== Actbl2 – Actin, beta-like 2 in Rattus norvegicus [D3ZRN3] ==

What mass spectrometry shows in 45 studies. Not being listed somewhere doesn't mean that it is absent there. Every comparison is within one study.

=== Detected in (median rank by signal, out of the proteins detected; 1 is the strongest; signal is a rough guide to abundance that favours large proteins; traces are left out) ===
INS-1E cells | rank 10 of 10000 (1 study)
heart primordium | rank 12 of 7200 (1 study)
primitive heart tube | rank 21 of 7100 (1 study)
periodontal ligament | rank 12 of 600 (1 study)
blood | rank 23 of 1400 (1 study)
spinal dorsal horn | rank 37 of 1700 (1 study)
thymus | rank 57 of 3800 (1 study)
brain | rank 56 of 3300 (3 studies, 49 to 160)
atrial cardiomyocytes | rank 120 of 4400 (1 study)
kidney | rank 170 of 7300 (3 studies, 27 to 570)
heart left ventricle | rank 220 of 3300 (3 studies, 160 to 1400)
heart | rank 370 of 4400 (6 studies, 140 to 2800)
astrocytes | rank 300 of 2200 (2 studies, 130 to 470)
PC12 cells | rank 460 of 3900 (1 study)
C6 cells | rank 280 of 770 (1 study)
tibialis anterior muscle | rank 310 of 640 (1 study)
medial amygdala | rank 980 of 4500 (1 study)
trigeminal ganglion | rank 1000 of 4800 (1 study)
skin | rank 520 of 780 (1 study)
liver | rank 1400 of 4200 (4 studies, 100 to 2000)
hippocampus | rank 1800 of 6400 (4 studies, 310 to 2500)
NR8383 cells | rank 1800 of 6000 (1 study)
ovary | rank 1400 of 2300 (1 study)
frontal cortex | rank 2200 of 4800 (1 study)
INS-1 cells | rank 2400 of 4600 (1 study)
prostate | rank 2200 of 3900 (1 study)
neurointermediate lobe of pituitary | rank 3400 of 7300 (2 studies, 2500 to 4300)
Sertoli cells | rank 2700 of 4400 (1 study)
submandibular gland | rank 3200 of 4700 (1 study)

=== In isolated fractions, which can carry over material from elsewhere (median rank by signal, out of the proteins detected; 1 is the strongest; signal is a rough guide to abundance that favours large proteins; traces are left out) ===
INS-1E cells, nucleus | rank 1 of 9300 (1 study)
INS-1E cells, cytoplasm | rank 19 of 6800 (1 study)
INS-1E cells, membranes | rank 40 of 9300 (1 study)
liver, microsomes | rank 88 of 5400 (1 study)
striatum, membranes | rank 450 of 2400 (1 study)

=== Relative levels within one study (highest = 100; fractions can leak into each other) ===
skeletal muscle 100, lung 14, kidney 10, testis 5
fractions of INS-1E cells: nucleus 100, cytoplasm 40, whole 18, membranes 6

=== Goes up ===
primary cells from DMBA-induced mammary tumours of female Wistar rats, expanded in culture; 3D spheroid culture vs 2D monolayer culture: 9.3-fold (n=5)

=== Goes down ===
hippocampus of 8.5-month-old male rats; NHE6 knockout vs wild type: 1.3-fold (n=7)

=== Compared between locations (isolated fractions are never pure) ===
Rattus norvegicus INS-1E cells; cytoplasm vs total lysate: 1.7-fold higher (n=3)
Rattus norvegicus INS-1E cells; membrane fraction vs total lysate: 3.6-fold lower (n=3)
Rattus norvegicus INS-1E cells; nucleus vs total lysate: 4.6-fold higher (n=3)
Rattus norvegicus; leg muscle vs kidney: 11-fold higher (n=4)
Rattus norvegicus; testis vs kidney: 1.8-fold lower (n=4)